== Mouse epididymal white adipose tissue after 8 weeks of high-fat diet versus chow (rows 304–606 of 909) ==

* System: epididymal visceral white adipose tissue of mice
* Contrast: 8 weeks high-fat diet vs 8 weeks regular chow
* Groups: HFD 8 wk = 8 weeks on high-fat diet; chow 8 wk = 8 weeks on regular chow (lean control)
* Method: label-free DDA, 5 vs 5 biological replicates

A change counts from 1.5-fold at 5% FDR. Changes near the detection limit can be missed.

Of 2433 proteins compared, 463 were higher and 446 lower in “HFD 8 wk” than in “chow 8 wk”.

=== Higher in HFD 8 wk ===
* Galk2 N-acetylgalactosamine kinase  4.7-fold, 3/3 agree, q=0.05
* Tprg1l Tumor protein p63-regulated gene 1-like protein  4.6-fold, 5/5 agree, q=0.002
* Eps15l1 Epidermal growth factor receptor substrate 15-like 1  4.6-fold, 5/5 agree, q=0.002
* Gpc6 Glypican-6  4.6-fold, 4/4 agree, q=0.03
* Rpl22l1 Ribosomal protein eL22-like 1  4.6-fold, 5/5 agree, q=0.01
* Iqgap1 Ras GTPase-activating-like protein IQGAP1  4.6-fold, 5/5 agree, q=7e-06
* Fkbp15 FK506-binding protein 15  4.5-fold, 5/5 agree, q=0.02
* Dclk1 Serine/threonine-protein kinase DCLK1  4.5-fold, 5/5 agree, q=0.003
* Esd S-formylglutathione hydrolase  4.5-fold, 5/5 agree, q=2e-05
* Sh3pxd2b SH3 and PX domain-containing protein 2B  4.5-fold, 5/5 agree, q=0.02
* Sh3gl1 Endophilin-A2  4.4-fold, 4/4 agree, q=0.005
* Mogs Mannosyl-oligosaccharide glucosidase  4.4-fold, 5/5 agree, q=0.004
* Sh3kbp1 SH3 domain-containing kinase-binding protein 1  4.4-fold, 5/5 agree, q=0.002
* Smpdl3a Cyclic GMP-AMP phosphodiesterase SMPDL3A  4.4-fold, 5/5 agree, q=0.02
* Mff Mitochondrial fission factor  4.3-fold, 3/3 agree, q=0.02
* Sec23b Protein transport protein Sec23B  4.3-fold, 5/5 agree, q=0.04
* Gosr1 Golgi SNAP receptor complex member 1  4.3-fold, 4/4 agree, q=0.006
* Dynll1 Dynein light chain 1, cytoplasmic  4.3-fold, 4/4 agree, q=0.03
* Hal Histidine ammonia-lyase  4.2-fold, 5/5 agree, q=3e-05
* Fcho2 F-BAR domain only protein 2  4.2-fold, 5/5 agree, q=0.04
* Mtrex Exosome RNA helicase MTR4  4.2-fold, 4/5 agree, q=0.04
* Sart3 Spliceosome associated factor 3, U4/U6 recycling protein  4.2-fold, 3/3 agree, q=0.02
* Gpsm3 G-protein-signaling modulator 3  4.2-fold, 5/5 agree, q=0.003
* Arhgdib Rho GDP-dissociation inhibitor 2  4.2-fold, 5/5 agree, q=2e-05
* Gclm Glutamate--cysteine ligase regulatory subunit  4.2-fold, 5/5 agree, q=0.007
* Iigp1 Interferon-inducible GTPase 1  4.2-fold, 3/3 agree, q=0.04
* Ckap4 Cytoskeleton-associated protein 4  4.1-fold, 5/5 agree, q=0.0002
* Cpt1a Carnitine O-palmitoyltransferase 1, liver isoform  4.1-fold, 5/5 agree, q=0.004
* Ppt1 Palmitoyl-protein thioesterase 1  4.1-fold, 5/5 agree, q=2e-05
* Bgn Biglycan  4.1-fold, 5/5 agree, q=2e-05
* Hspa14 Heat shock 70 kDa protein 14  4.1-fold, 4/4 agree, q=0.04
* Atp6v0d1 V-type proton ATPase subunit d 1  4.1-fold, 5/5 agree, q=0.01
* Wnk1 Serine/threonine-protein kinase WNK1  4.1-fold, 4/4 agree, q=0.01
* Cd44 CD44 antigen  4-fold, 5/5 agree, q=0.0002
* Pip4k2a Phosphatidylinositol 5-phosphate 4-kinase type-2 alpha  4-fold, 5/5 agree, q=0.002
* Atp6v0a1 V-type proton ATPase 116 kDa subunit a 1  4-fold, 5/5 agree, q=0.009
* P3h3 Prolyl 3-hydroxylase 3  4-fold, 5/5 agree, q=0.009
* Comtd1 Catechol O-methyltransferase domain-containing protein 1  4-fold, 5/5 agree, q=0.005
* Col14a1 Collagen alpha-1(XIV) chain  4-fold, 5/5 agree, q=0.0001
* Dab2 Disabled homolog 2  4-fold, 5/5 agree, q=3e-05
* Ranbp2 E3 SUMO-protein ligase RanBP2  3.9-fold, 4/4 agree, q=0.02
* Hmga1 High mobility group protein HMG-I/HMG-Y  3.9-fold, 5/5 agree, q=0.0009
* C1qc Complement C1q subcomponent subunit C  3.9-fold, 3/3 agree, q=0.01
* Cndp2 Cytosolic non-specific dipeptidase  3.9-fold, 5/5 agree, q=7e-06
* Rps21 Small ribosomal subunit protein eS21  3.8-fold, 5/5 agree, q=0.007
* Rab9a Ras-related protein Rab-9A  3.8-fold, 5/5 agree, q=0.009
* Macf1 Microtubule-actin cross-linking factor 1, isoforms 1/2/3/4  3.8-fold, 5/5 agree, q=0.005
* Tuba4a Tubulin alpha-4A chain  3.8-fold, 5/5 agree, q=0.005
* Ubl7 Ubiquitin-like protein 7  3.8-fold, 5/5 agree, q=0.05
* Acbd3 Golgi resident protein GCP60  3.8-fold, 4/4 agree, q=0.01
* Mrc1 Macrophage mannose receptor 1  3.8-fold, 5/5 agree, q=0.0005
* Prdx4 Peroxiredoxin-4  3.8-fold, 5/5 agree, q=0.0005
* Ilvbl 2-hydroxyacyl-CoA lyase 2  3.8-fold, 5/5 agree, q=0.005
* Aprt Adenine phosphoribosyltransferase  3.7-fold, 5/5 agree, q=0.0005
* Strn Striatin  3.7-fold, 4/4 agree, q=0.04
* Gapvd1 GTPase-activating protein and VPS9 domain-containing protein 1  3.7-fold, 4/4 agree, q=0.03
* Itm2b Integral membrane protein 2B  3.7-fold, 5/5 agree, q=0.01
* Flii Protein flightless-1 homolog  3.7-fold, 5/5 agree, q=0.0008
* Eif3i Eukaryotic translation initiation factor 3 subunit I  3.7-fold, 4/4 agree, q=0.01
* Rbp1 Retinol-binding protein 1  3.7-fold, 4/4 agree, q=0.01
* Zw10 Centromere/kinetochore protein zw10 homolog  3.7-fold, 4/4 agree, q=0.02
* Aebp1 Adipocyte enhancer-binding protein 1  3.7-fold, 5/5 agree, q=0.01
* Luc7l3 Luc7-like protein 3  3.7-fold, 5/5 agree, q=0.04
* Ddx21 Nucleolar RNA helicase 2  3.6-fold, 4/5 agree, q=0.02
* Kif19 Kinesin-like protein KIF19  3.6-fold, 5/5 agree, q=0.008
* Cnpy4 Protein canopy homolog 4  3.6-fold, 5/5 agree, q=0.02
* Pepd Xaa-Pro dipeptidase  3.6-fold, 5/5 agree, q=6e-05
* Pafah1b3 Platelet-activating factor acetylhydrolase IB subunit alpha1  3.6-fold, 5/5 agree, q=0.01
* P03977 Ig kappa chain V-III region 50S10.1  3.6-fold, 5/5 agree, q=0.0007
* Col5a2 Collagen alpha-2(V) chain  3.6-fold, 4/4 agree, q=0.0005
* Rcn3 Reticulocalbin-3  3.6-fold, 4/5 agree, q=0.008
* Dnajc10 DnaJ homolog subfamily C member 10  3.5-fold, 5/5 agree, q=0.02
* Arpc5l Actin-related protein 2/3 complex subunit 5-like protein  3.5-fold, 3/3 agree, q=0.03
* Aspn Asporin  3.5-fold, 5/5 agree, q=0.0001
* Plek Pleckstrin  3.5-fold, 5/5 agree, q=0.02
* Osbpl8 Oxysterol-binding protein-related protein 8  3.4-fold, 5/5 agree, q=0.002
* Actl6a Actin-like protein 6A  3.4-fold, 5/5 agree, q=0.04
* Aldh3b1 Aldehyde dehydrogenase family 3 member B1  3.4-fold, 4/4 agree, q=0.02
* Pck2 Phosphoenolpyruvate carboxykinase [GTP], mitochondrial  3.4-fold, 5/5 agree, q=0.01
* Tmsb10 Thymosin beta-10  3.4-fold, 4/5 agree, q=0.02
* Lgals3 Galectin-3  3.4-fold, 5/5 agree, q=0.004
* Lrrfip1 Leucine-rich repeat flightless-interacting protein 1  3.4-fold, 5/5 agree, q=0.02
* Usp39 Ubiquitin carboxyl-terminal hydrolase 39  3.3-fold, 5/5 agree, q=0.007
* Hnrnpul1 Heterogeneous nuclear ribonucleoprotein U-like protein 1  3.3-fold, 4/4 agree, q=0.03
* Efhd2 EF-hand domain-containing protein D2  3.3-fold, 5/5 agree, q=0.0006
* Des Desmin  3.3-fold, 4/5 agree, q=0.03
* Stx8 Syntaxin-8  3.3-fold, 4/5 agree, q=0.03
* Gba1 Lysosomal acid glucosylceramidase  3.3-fold, 5/5 agree, q=0.001
* Ddrgk1 DDRGK domain-containing protein 1  3.3-fold, 4/4 agree, q=0.02
* Tmod1 Tropomodulin-1  3.3-fold, 4/4 agree, q=0.02
* Snx5 Sorting nexin-5  3.3-fold, 5/5 agree, q=0.004
* Exoc2 Exocyst complex component 2  3.3-fold, 4/4 agree, q=0.05
* Eml3 Echinoderm microtubule-associated protein-like 3  3.3-fold, 4/4 agree, q=0.05
* Pfas Phosphoribosylformylglycinamidine synthase  3.2-fold, 4/4 agree, q=0.01
* Hexb Beta-hexosaminidase subunit beta  3.2-fold, 5/5 agree, q=0.03
* Prkcd Protein kinase C delta type  3.2-fold, 5/5 agree, q=0.005
* Cbr3 Carbonyl reductase [NADPH] 3  3.2-fold, 5/5 agree, q=0.0005
* Pcna Proliferating cell nuclear antigen  3.2-fold, 5/5 agree, q=0.006
* Actc1/Acta1 Actin, alpha cardiac muscle 1  3.1-fold, 5/5 agree, q=0.01
* Atp6v1a V-type proton ATPase catalytic subunit A  3.1-fold, 5/5 agree, q=0.0009
* Nsf Vesicle-fusing ATPase  3.1-fold, 5/5 agree, q=0.004
* Vat1 Synaptic vesicle membrane protein VAT-1 homolog  3.1-fold, 5/5 agree, q=0.0005
* Ckap5 Cytoskeleton-associated protein 5  3.1-fold, 5/5 agree, q=0.04
* Anpep Aminopeptidase N  3.1-fold, 5/5 agree, q=0.0001
* Nup155 Nuclear pore complex protein Nup155  3.1-fold, 5/5 agree, q=0.01
* Agps Alkyldihydroxyacetonephosphate synthase, peroxisomal  3.1-fold, 4/4 agree, q=0.02
* Plin2 Perilipin-2  3.1-fold, 5/5 agree, q=0.003
* Cap1 Adenylyl cyclase-associated protein 1  3-fold, 5/5 agree, q=0.0002
* Adap2 Arf-GAP with dual PH domain-containing protein 2  3-fold, 4/4 agree, q=0.04
* Snx9 Sorting nexin-9  3-fold, 5/5 agree, q=0.006
* Loxl1 Lysyl oxidase homolog 1  3-fold, 4/4 agree, q=0.003
* Ubr4 E3 ubiquitin-protein ligase UBR4  3-fold, 5/5 agree, q=0.007
* Cars1 Cysteine--tRNA ligase, cytoplasmic  3-fold, 5/5 agree, q=0.02
* Paf1 RNA polymerase II-associated factor 1 homolog  3-fold, 5/5 agree, q=0.02
* Diaph1 Protein diaphanous homolog 1  3-fold, 5/5 agree, q=0.02
* Tsn Translin  3-fold, 5/5 agree, q=0.04
* Actr3 Actin-related protein 3  3-fold, 5/5 agree, q=0.0002
* Asah1 Acid ceramidase  3-fold, 5/5 agree, q=0.001
* Hk1 Hexokinase-1  3-fold, 5/5 agree, q=0.001
* Stk10 Serine/threonine-protein kinase 10  3-fold, 5/5 agree, q=0.03
* Ppp1r12c Protein phosphatase 1 regulatory subunit 12C  3-fold, 4/4 agree, q=0.008
* Serpinb6 Serpin B6  2.9-fold, 5/5 agree, q=0.0003
* Smtn Smoothelin  2.9-fold, 5/5 agree, q=0.05
* Sts Steryl-sulfatase  2.9-fold, 5/5 agree, q=0.002
* Nrp1 Neuropilin-1  2.9-fold, 5/5 agree, q=0.01
* Samhd1 Deoxynucleoside triphosphate triphosphohydrolase SAMHD1  2.9-fold, 5/5 agree, q=0.0003
* Colgalt1 Procollagen galactosyltransferase 1  2.9-fold, 5/5 agree, q=0.02
* Arhgap17 Rho GTPase-activating protein 17  2.9-fold, 4/4 agree, q=0.03
* Atp6v1b2 V-type proton ATPase subunit B, brain isoform  2.9-fold, 5/5 agree, q=7e-05
* Hs1bp3 HCLS1-binding protein 3  2.9-fold, 5/5 agree, q=0.002
* Prune1 Exopolyphosphatase PRUNE1  2.9-fold, 5/5 agree, q=0.02
* Nisch Nischarin  2.9-fold, 5/5 agree, q=0.01
* Plaa Phospholipase A-2-activating protein  2.8-fold, 5/5 agree, q=0.005
* Ubxn1 UBX domain-containing protein 1  2.8-fold, 5/5 agree, q=0.009
* Atp6v1e1 V-type proton ATPase subunit E 1  2.8-fold, 5/5 agree, q=0.0005
* Picalm Phosphatidylinositol-binding clathrin assembly protein  2.8-fold, 5/5 agree, q=0.02
* Atp6v1c1 V-type proton ATPase subunit C 1  2.8-fold, 5/5 agree, q=0.007
* Man1a1 Mannosyl-oligosaccharide 1,2-alpha-mannosidase IA  2.8-fold, 5/5 agree, q=0.03
* Itgam Integrin alpha-M  2.8-fold, 5/5 agree, q=0.005
* Tsg101 Tumor susceptibility gene 101 protein  2.8-fold, 5/5 agree, q=0.005
* Acp5 Tartrate-resistant acid phosphatase type 5  2.8-fold, 5/5 agree, q=0.03
* Htra2 Serine protease HTRA2, mitochondrial  2.8-fold, 4/4 agree, q=0.02
* Actr2 Actin-related protein 2  2.8-fold, 5/5 agree, q=0.0007
* Hmgcs2 Hydroxymethylglutaryl-CoA synthase, mitochondrial  2.7-fold, 5/5 agree, q=0.03
* Nucb2 Nucleobindin-2  2.7-fold, 5/5 agree, q=0.005
* Cnn3 Calponin-3  2.7-fold, 4/4 agree, q=0.04
* Slc25a12 Electrogenic aspartate/glutamate antiporter SLC25A12, mitochondrial  2.7-fold, 5/5 agree, q=0.008
* Rbm14 RNA-binding protein 14  2.7-fold, 4/4 agree, q=0.05
* Naaa N-acylethanolamine-hydrolyzing acid amidase  2.7-fold, 5/5 agree, q=0.008
* Nup93 Nuclear pore complex protein Nup93  2.7-fold, 5/5 agree, q=0.02
* Rbm39 RNA-binding protein 39  2.7-fold, 4/5 agree, q=0.05

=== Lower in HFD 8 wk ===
* Ablim1 Actin-binding LIM protein 1  4.2-fold, 5/5 agree, q=0.007
* Rida 2-iminobutanoate/2-iminopropanoate deaminase  4.2-fold, 4/4 agree, q=0.02
* Cdh5 Cadherin-5  4.2-fold, 2/2 agree, q=0.01
* Pygb Glycogen phosphorylase, brain form  4.2-fold, 5/5 agree, q=2e-05
* Cobll1 Cordon-bleu protein-like 1  4.2-fold, 2/2 agree, q=0.03
* Atp5mk ATP synthase F(0) complex subunit k, mitochondrial  4.2-fold, 4/4 agree, q=0.005
* Pts 6-pyruvoyl tetrahydrobiopterin synthase  4.1-fold, 4/4 agree, q=0.009
* Msln Mesothelin  4.1-fold, 2/2 agree, q=0.05
* Agpat2 1-acyl-sn-glycerol-3-phosphate acyltransferase beta  4.1-fold, 5/5 agree, q=0.004
* Maob Amine oxidase [flavin-containing] B  4.1-fold, 4/4 agree, q=0.002
* Csad Cysteine sulfinic acid decarboxylase  4.1-fold, 5/5 agree, q=0.003
* Pitrm1 Presequence protease, mitochondrial  4.1-fold, 4/4 agree, q=0.001
* Rtn3 Reticulon-3  4.1-fold, 5/5 agree, q=0.01
* Ndufb9 NADH dehydrogenase [ubiquinone] 1 beta subcomplex subunit 9  4-fold, 5/5 agree, q=0.004
* Gstt2 Glutathione S-transferase theta-2  4-fold, 3/3 agree, q=0.04
* Lgals1 Galectin-1  4-fold, 5/5 agree, q=0.006
* Acat2 Acetyl-CoA acetyltransferase, cytosolic  4-fold, 4/5 agree, q=0.03
* Sntb2 Beta-2-syntrophin  4-fold, 4/4 agree, q=0.04
* Ipo7 Importin-7  4-fold, 3/3 agree, q=0.02
* Lpin1 Phosphatidate phosphatase LPIN1  4-fold, 4/5 agree, q=0.02
* Sfxn1 Sideroflexin-1  3.9-fold, 5/5 agree, q=0.005
* Hagh Hydroxyacylglutathione hydrolase, mitochondrial  3.9-fold, 3/3 agree, q=0.01
* Atl2 Atlastin-2  3.9-fold, 4/4 agree, q=0.002
* Cox5b Cytochrome c oxidase subunit 5B, mitochondrial  3.9-fold, 3/3 agree, q=0.03
* Syap1 Synapse-associated protein 1  3.9-fold, 5/5 agree, q=0.0001
* Pck1 Phosphoenolpyruvate carboxykinase, cytosolic [GTP]  3.9-fold, 4/4 agree, q=0.006
* Akt2 RAC-beta serine/threonine-protein kinase  3.9-fold, 4/4 agree, q=0.03
* Dld Dihydrolipoyl dehydrogenase, mitochondrial  3.8-fold, 5/5 agree, q=0.01
* Col15a1 Collagen alpha-1(XV) chain  3.8-fold, 5/5 agree, q=7e-05
* Eif4a2 Eukaryotic initiation factor 4A-II  3.8-fold, 4/4 agree, q=0.005
* Gale UDP-glucose 4-epimerase  3.8-fold, 3/3 agree, q=0.009
* Gbe1 1,4-alpha-glucan-branching enzyme  3.8-fold, 5/5 agree, q=0.0007
* Lypla1 Acyl-protein thioesterase 1  3.7-fold, 2/2 agree, q=0.01
* Sdhb Succinate dehydrogenase [ubiquinone] iron-sulfur subunit, mitochondrial  3.7-fold, 5/5 agree, q=0.001
* Hibadh 3-hydroxyisobutyrate dehydrogenase, mitochondrial  3.7-fold, 5/5 agree, q=0.009
* P03987 Ig gamma-3 chain C region  3.7-fold, 5/5 agree, q=0.02
* Ehd2 EH domain-containing protein 2  3.7-fold, 5/5 agree, q=4e-05
* Pcca Propionyl-CoA carboxylase alpha chain, mitochondrial  3.7-fold, 5/5 agree, q=0.0007
* Ca1 Carbonic anhydrase 1  3.6-fold, 5/5 agree, q=0.02
* Cops7a COP9 signalosome complex subunit 7a  3.6-fold, 5/5 agree, q=0.01
* Pcbd1 Pterin-4-alpha-carbinolamine dehydratase  3.6-fold, 5/5 agree, q=0.003
* Ube2v2/Ube2v1 Ubiquitin-conjugating enzyme E2 variant 2  3.6-fold, 5/5 agree, q=0.03
* P01878 Ig alpha chain C region  3.6-fold, 3/3 agree, q=0.007
* Fmo2 Dimethylaniline monooxygenase [N-oxide-forming] 2  3.6-fold, 4/4 agree, q=0.02
* Bsg Basigin  3.6-fold, 5/5 agree, q=0.01
* Aimp1 Aminoacyl tRNA synthase complex-interacting multifunctional protein 1  3.6-fold, 5/5 agree, q=0.005
* Bckdha 2-oxoisovalerate dehydrogenase subunit alpha, mitochondrial  3.5-fold, 5/5 agree, q=0.001
* Ldhb L-lactate dehydrogenase B chain  3.5-fold, 4/5 agree, q=0.02
* Apoe Apolipoprotein E  3.5-fold, 4/5 agree, q=0.03
* Pgrmc2 Membrane-associated progesterone receptor component 2  3.5-fold, 5/5 agree, q=0.007
* Adk Adenosine kinase  3.5-fold, 4/5 agree, q=0.02
* Gpd1 Glycerol-3-phosphate dehydrogenase [NAD(+)], cytoplasmic  3.5-fold, 5/5 agree, q=0.0007
* Dars1 Aspartate--tRNA ligase, cytoplasmic  3.5-fold, 5/5 agree, q=0.009
* Isoc2a Isochorismatase domain-containing protein 2A  3.5-fold, 5/5 agree, q=0.005
* Pgm1 Phosphoglucomutase-1  3.5-fold, 4/5 agree, q=0.02
* Mcam Cell surface glycoprotein MUC18  3.4-fold, 5/5 agree, q=0.0007
* Rps6ka3 Ribosomal protein S6 kinase alpha-3  3.4-fold, 5/5 agree, q=0.002
* Hk2 Hexokinase-2  3.4-fold, 5/5 agree, q=0.0004
* Nipsnap2 Protein NipSnap homolog 2  3.4-fold, 3/3 agree, q=0.007
* Etfdh Electron transfer flavoprotein-ubiquinone oxidoreductase, mitochondrial  3.4-fold, 4/4 agree, q=0.02
* Ak2 Adenylate kinase 2, mitochondrial  3.4-fold, 5/5 agree, q=0.006
* Ptp4a2 Protein tyrosine phosphatase type IVA 2  3.3-fold, 3/3 agree, q=0.01
* Sncg Gamma-synuclein  3.3-fold, 5/5 agree, q=2e-05
* Ilk Scaffold protein ILK  3.3-fold, 5/5 agree, q=0.05
* Urod Uroporphyrinogen decarboxylase  3.3-fold, 5/5 agree, q=0.008
* Abat 4-aminobutyrate aminotransferase, mitochondrial  3.3-fold, 4/5 agree, q=0.02
* Hibch 3-hydroxyisobutyryl-CoA hydrolase, mitochondrial  3.3-fold, 5/5 agree, q=0.0007
* Ca5b Carbonic anhydrase 5B, mitochondrial  3.2-fold, 5/5 agree, q=0.007
* Fah Fumarylacetoacetase  3.2-fold, 5/5 agree, q=0.005
* Cav1 Caveolin-1  3.2-fold, 5/5 agree, q=0.001
* Rpl3 Large ribosomal subunit protein uL3  3.2-fold, 4/5 agree, q=0.05
* Sorbs1 Sorbin and SH3 domain-containing protein 1  3.2-fold, 5/5 agree, q=0.0003
* Psmb5 Proteasome subunit beta type-5  3.2-fold, 4/4 agree, q=0.02
* Acsf3 Malonate--CoA ligase ACSF3, mitochondrial  3.2-fold, 4/4 agree, q=0.03
* Cox6b1 Cytochrome c oxidase subunit 6B1  3.2-fold, 4/4 agree, q=0.03
* Hba Hemoglobin subunit alpha  3.2-fold, 5/5 agree, q=0.005
* Aldh1a7 Aldehyde dehydrogenase, cytosolic 1  3.2-fold, 5/5 agree, q=0.01
* Stk38 Serine/threonine-protein kinase 38  3.2-fold, 5/5 agree, q=0.05
* Prkaca cAMP-dependent protein kinase catalytic subunit alpha  3.1-fold, 5/5 agree, q=0.0004
* Dag1 Dystroglycan 1  3.1-fold, 4/4 agree, q=0.007
* Acp1 Low molecular weight phosphotyrosine protein phosphatase  3.1-fold, 5/5 agree, q=0.003
* Fnta Protein farnesyltransferase/geranylgeranyltransferase type-1 subunit alpha  3.1-fold, 4/4 agree, q=0.005
* Prxl2b Prostamide/prostaglandin F synthase  3.1-fold, 5/5 agree, q=0.01
* Sdhc Succinate dehydrogenase cytochrome b560 subunit, mitochondrial  3.1-fold, 3/3 agree, q=0.01
* Acad10 Acyl-CoA dehydrogenase family member 10  3.1-fold, 5/5 agree, q=0.007
* Pygl Glycogen phosphorylase, liver form  3.1-fold, 4/5 agree, q=0.008
* Acads Short-chain specific acyl-CoA dehydrogenase, mitochondrial  3.1-fold, 5/5 agree, q=0.008
* Cox4i1 Cytochrome c oxidase subunit 4 isoform 1, mitochondrial  3.1-fold, 5/5 agree, q=0.0009
* Pakap PALM2-AKAP2 fusion protein  3.1-fold, 5/5 agree, q=0.002
* Sh3glb2 Endophilin-B2  3.1-fold, 5/5 agree, q=0.003
* Afm Afamin  3.1-fold, 4/4 agree, q=0.006
* Igfals Insulin-like growth factor-binding protein complex acid labile subunit  3.1-fold, 5/5 agree, q=0.01
* Ehhadh Peroxisomal bifunctional enzyme  3-fold, 5/5 agree, q=0.002
* Fadd FAS-associated death domain protein  3-fold, 4/4 agree, q=0.03
* Ppa1 Inorganic pyrophosphatase  3-fold, 5/5 agree, q=0.0005
* St13 Hsc70-interacting protein  3-fold, 5/5 agree, q=0.005
* Slc1a5 Neutral amino acid transporter B(0)  3-fold, 5/5 agree, q=0.002
* Cycs Cytochrome c, somatic  3-fold, 5/5 agree, q=0.003
* Tdrd7 Tudor domain-containing protein 7  3-fold, 5/5 agree, q=0.006
* Chp1 Calcineurin B homologous protein 1  3-fold, 5/5 agree, q=0.005
* Aoc3 Amine oxidase [copper-containing] 3  3-fold, 5/5 agree, q=0.0005
* Rpl15 Large ribosomal subunit protein eL15  3-fold, 5/5 agree, q=0.05
* Ldha L-lactate dehydrogenase A chain  3-fold, 5/5 agree, q=0.001
* Gys1 Glycogen [starch] synthase, muscle  3-fold, 3/3 agree, q=0.03
* Gpat3 Glycerol-3-phosphate acyltransferase 3  2.9-fold, 5/5 agree, q=0.006
* Scd1 Acyl-CoA desaturase 1  2.9-fold, 4/4 agree, q=0.03
* Cox7a2l Cytochrome c oxidase subunit 7A2-like, mitochondrial  2.9-fold, 4/4 agree, q=0.008
* Ttc21a Tetratricopeptide repeat protein 21A  2.9-fold, 5/5 agree, q=0.03
* Gbp2 Guanylate-binding protein 2  2.9-fold, 5/5 agree, q=0.002
* Eml4 Echinoderm microtubule-associated protein-like 4  2.9-fold, 4/4 agree, q=0.02
* Ces1f Carboxylesterase 1F  2.9-fold, 5/5 agree, q=0.02
* Cavin1 Caveolae-associated protein 1  2.9-fold, 5/5 agree, q=0.0003
* Gatd3 Glutamine amidotransferase-like class 1 domain-containing protein 3, mitochondrial  2.9-fold, 5/5 agree, q=0.002
* Atp2b4 Plasma membrane calcium-transporting ATPase 4  2.9-fold, 5/5 agree, q=0.007
* Ndufs2 NADH dehydrogenase [ubiquinone] iron-sulfur protein 2, mitochondrial  2.9-fold, 5/5 agree, q=0.007
* Sod1 Superoxide dismutase [Cu-Zn]  2.8-fold, 5/5 agree, q=0.02
* Dhdh Trans-1,2-dihydrobenzene-1,2-diol dehydrogenase  2.8-fold, 4/5 agree, q=0.01
* Mpc2 Mitochondrial pyruvate carrier 2  2.8-fold, 3/3 agree, q=0.007
* Pc Pyruvate carboxylase, mitochondrial  2.8-fold, 5/5 agree, q=0.001
* Tmem120a Transmembrane protein 120A  2.8-fold, 5/5 agree, q=0.03
* Itga1 Integrin alpha-1  2.8-fold, 4/5 agree, q=0.05
* Fermt2 Fermitin family homolog 2  2.8-fold, 5/5 agree, q=0.01
* Kng1 Kininogen-1  2.8-fold, 5/5 agree, q=0.0005
* Nit2 Omega-amidase NIT2  2.7-fold, 5/5 agree, q=0.008
* Hip1 Huntingtin-interacting protein 1  2.7-fold, 5/5 agree, q=0.01
* L3hypdh Trans-L-3-hydroxyproline dehydratase  2.7-fold, 4/4 agree, q=0.03
* Lpgat1 Acyl-CoA:lysophosphatidylglycerol acyltransferase 1  2.7-fold, 4/5 agree, q=0.02
* Dgat1 Diacylglycerol O-acyltransferase 1  2.7-fold, 4/4 agree, q=0.006
* Hbb-b1 Hemoglobin subunit beta-1  2.7-fold, 5/5 agree, q=0.004
* Hint2 Adenosine 5'-monophosphoramidase HINT2  2.7-fold, 5/5 agree, q=0.002
* Asph Aspartyl/asparaginyl beta-hydroxylase  2.7-fold, 5/5 agree, q=0.0005
* Bphl Serine hydrolase BPHL  2.6-fold, 3/3 agree, q=0.03
* Ttr Transthyretin  2.6-fold, 5/5 agree, q=0.001
* Pcyox1 Prenylcysteine oxidase 1  2.6-fold, 5/5 agree, q=0.004
* Aifm1 Apoptosis-inducing factor 1, mitochondrial  2.6-fold, 5/5 agree, q=0.003
* Ttn Titin  2.6-fold, 5/5 agree, q=0.02
* Pcbp2 Poly(rC)-binding protein 2  2.6-fold, 4/4 agree, q=0.008
* Serpinb1a Leukocyte elastase inhibitor A  2.6-fold, 5/5 agree, q=0.05
* Prdx3 Thioredoxin-dependent peroxide reductase, mitochondrial  2.6-fold, 5/5 agree, q=0.005
* Ndufa9 NADH dehydrogenase [ubiquinone] 1 alpha subcomplex subunit 9, mitochondrial  2.6-fold, 5/5 agree, q=0.004
* Tacc1 Transforming acidic coiled-coil-containing protein 1  2.6-fold, 5/5 agree, q=0.04
* Ndufa4 Cytochrome c oxidase subunit NDUFA4  2.5-fold, 4/4 agree, q=0.002
* Fads3 Fatty acid desaturase 3  2.5-fold, 5/5 agree, q=0.03
* Eppk1 Epiplakin  2.5-fold, 4/4 agree, q=0.02
* Ppa2 Inorganic pyrophosphatase 2, mitochondrial  2.5-fold, 4/4 agree, q=0.02
* Nid2 Nidogen-2  2.5-fold, 5/5 agree, q=0.0005
* Apoo MICOS complex subunit Mic26  2.5-fold, 5/5 agree, q=0.008
* Stim1 Stromal interaction molecule 1  2.5-fold, 5/5 agree, q=0.02
* Nedd4 E3 ubiquitin-protein ligase NEDD4  2.5-fold, 5/5 agree, q=0.001
* Hspb1 Heat shock protein beta-1  2.5-fold, 5/5 agree, q=0.004
* C8b Complement component C8 beta chain  2.5-fold, 4/4 agree, q=0.04
* Vps25 Vacuolar protein-sorting-associated protein 25  2.5-fold, 5/5 agree, q=0.01